Title: Neurospora crassa NCU00644 ATP synthase subunit G

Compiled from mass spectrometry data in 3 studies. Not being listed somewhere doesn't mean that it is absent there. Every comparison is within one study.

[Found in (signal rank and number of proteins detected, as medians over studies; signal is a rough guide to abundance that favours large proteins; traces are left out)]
• cultured cells; no. 420 of 3200 (2 studies, 200 to 640)
• conidia; no. 1100 of 3600 (1 study)
• mycelium; no. 1200 of 3600 (1 study)